Staphylococcus aureus SAUSA300_1864, Putative membrane protein

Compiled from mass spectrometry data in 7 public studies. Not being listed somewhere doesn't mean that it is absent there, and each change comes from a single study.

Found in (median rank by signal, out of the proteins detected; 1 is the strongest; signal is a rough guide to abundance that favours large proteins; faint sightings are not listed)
  cultured cells  no. 480 of 1400 (7 studies, 250 to 800)

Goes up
  growth on bovine serum vs growth on BHI, in Staphylococcus aureus JE2 (MRSA) cultures grown on agar: 2.9x (n=5)

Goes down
  500 µM 2,2-dipyridyl (6 h) vs untreated, in Staphylococcus aureus USA300 LAC wild-type cells grown in TSB: 1.8x (n=3)
  6 µM L15 (5 h) vs DMSO, in Staphylococcus aureus USA300 Lac (JE2) cells: 8.6x (n=4)
  growth in milk vs growth on bovine serum, in Staphylococcus aureus JE2 (MRSA) cultures grown on agar: 2.2x (n=5)